**Caenorhabditis elegans ppw-1 – Piwi-like protein**

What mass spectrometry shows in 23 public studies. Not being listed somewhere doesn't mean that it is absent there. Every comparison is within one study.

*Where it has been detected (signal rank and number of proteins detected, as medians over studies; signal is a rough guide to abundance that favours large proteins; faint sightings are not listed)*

- intestine; rank 340 of 2100 (1 study)
- gonad; rank 430 of 2500 (1 study)
- whole animal; rank 810 of 4700 (4 studies, 550 to 960)
- embryo; rank 630 of 1900 (1 study)
- whole organism; rank 1000 of 4100 (6 studies, 580 to 1200)
- young adult; rank 1400 of 4900 (1 study)
- whole body; rank 1500 of 4900 (6 studies, 580 to 2600)
- dauer larva; rank 1300 of 3100 (1 study)
- adult worm; rank 1100 of 1900 (1 study)
- larva; rank 1600 of 3300 (1 study)

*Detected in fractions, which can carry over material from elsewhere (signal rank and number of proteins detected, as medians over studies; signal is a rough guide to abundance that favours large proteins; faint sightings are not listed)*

- whole animal, insoluble fraction; rank 620 of 3900 (1 study)
- whole animal, polysomes; rank 830 of 2900 (1 study)
- whole-animal lysate, soluble fraction; rank 1200 of 4000 (1 study)

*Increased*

- single whole adult Caenorhabditis elegans worms | adult day 10 vs adult day 1 | 1.8-fold (n=10)
- single whole adult Caenorhabditis elegans worms | adult day 10 vs adult day 5 | 1.6-fold (n=10)
- insoluble protein aggregates from Caenorhabditis elegans | day 6 vs day 0, wild type | 1.5-fold (n=3)
- insoluble fraction of lysate from non-synchronized hsp-17 deletion Caenorhabditis elegans heated at 37 °C | added Sip1 vs no added chaperone | 4.6-fold (n=4)
- whole adult C. elegans worms | day 15 vs day 1 of adulthood, wild type | 1.6-fold (n=4)

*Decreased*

- whole adult C. elegans worms | daf-2(e1370) vs wild type, both at day 15 of adulthood | 2.1-fold (n=4)

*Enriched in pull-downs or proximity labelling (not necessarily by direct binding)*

- immunoprecipitates from wild-type Caenorhabditis elegans at day 5 of adulthood | anti-Lys48-linked polyubiquitin IP vs anti-FLAG control IP | quantified only in K48 polyUb IP (n=3)
- oligo(dT) pull-downs from young adult wild-type Caenorhabditis elegans worms | UV-crosslinked vs non-crosslinked oligo(dT) capture, wild type | 20-fold (n=2)
- oligo(dT) pull-downs from young adult vhl-1(ok161) mutant Caenorhabditis elegans worms | UV-crosslinked vs non-crosslinked oligo(dT) capture, vhl-1(ok161) mutant | 24-fold (n=2)